## Pseudomonas putida PP_4780 Acyl-CoA dehydrogenase, putative

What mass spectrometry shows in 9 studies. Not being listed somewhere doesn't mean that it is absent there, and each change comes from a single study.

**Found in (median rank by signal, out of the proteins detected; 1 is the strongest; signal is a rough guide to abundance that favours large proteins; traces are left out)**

cultured cells | rank 1300 of 2100 (7 studies, 820 to 1600)

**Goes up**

fleQ deletion vs parent strain, in engineered Pseudomonas putida KT2440 strain 2162 cells: 1.9-fold (n=4)
acetate vs glucose as carbon source, in Pseudomonas putida KT2440 wild-type strain cultures: 12-fold (n=3)
24 h vs 8 h in deepwell plates, in Pseudomonas putida KT2440 engineered strain 2595: 2-fold (n=3)
48 h vs 8 h in deepwell plates, in Pseudomonas putida KT2440 engineered strain 2595: 2.2-fold (n=3)
acetate vs glucose as sole carbon source, in rhamnolipid-producing Pseudomonas putida JAG1 (KT2440 derivative) cells grown in M9 mineral medium: 1.5-fold (n=5)

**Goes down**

L-malate added to D-alanine vs D-alanine alone, in engineered Pseudomonas putida KT2440 strain grown in M9 minimal medium: 1.5-fold (n=3)
p-coumarate added to D-alanine and L-malate vs D-alanine and L-malate alone, in engineered Pseudomonas putida KT2440 strain grown in M9 minimal medium: 1.8-fold (n=3)
2 g/L isoprenol vs glucose, in Pseudomonas putida KT2440 wild-type cells carrying plasmid pTE518: 6.5-fold (n=2)